== TIP41L TIP41-like protein, Arabidopsis thaliana ==

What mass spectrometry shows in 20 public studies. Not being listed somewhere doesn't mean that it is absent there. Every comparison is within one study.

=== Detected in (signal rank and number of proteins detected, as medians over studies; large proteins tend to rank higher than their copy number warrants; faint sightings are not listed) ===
- embryo: rank 1100 of 1900 (1 study)
- shoot: rank 2200 of 6100 (2 studies, 2100 to 2200)
- root: rank 2500 of 7100 (4 studies, 1100 to 4200)
- cultured cells: rank 2100 of 5100 (2 studies, 1700 to 2500)
- seedling: rank 2400 of 5400 (7 studies, 1400 to 4700)
- whole plant: rank 3600 of 7700 (2 studies, 2300 to 4900)

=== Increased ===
- pNHP1 line vs wild type [leaves of 28-day-old Arabidopsis thaliana plants]: quantified only in pNHP1 (n=3)
- pNHP2 line vs wild type [leaves of 28-day-old Arabidopsis thaliana plants]: quantified only in pNHP2 (n=3)
- 72 h white light vs 0 h (etiolated) [whole seedlings of Arabidopsis thaliana Col-0 grown 3 days in the dark]: 4.9-fold (n=3)

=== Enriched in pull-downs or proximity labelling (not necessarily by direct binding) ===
- nuclear TurboID-YFP-NLS vs wild type, both with 50 µM biotin for 3 h [streptavidin pull-downs from 5-day-old Arabidopsis thaliana seedlings]: quantified only in nuclear TbID 3 h (n=3)
- GBPL3-TurboID-3HA pull-down vs wild-type control pull-down [streptavidin pull-downs from biotin-treated 7-day-old Arabidopsis thaliana seedlings]: quantified only in GBPL3 bait (n=2)
- PNET1-TurboID pull-down vs wild type [streptavidin pull-downs of biotinylated proteins from 4-day-old Arabidopsis thaliana seedlings]: quantified only in PNET1-TurboID (n=2)
- ACINUSΔRSB-TurboID vs TurboID-YFP control [streptavidin pull-downs from 10-day-old Arabidopsis thaliana seedlings]: quantified only in ACINUS ΔRSB-TurboID (n=3)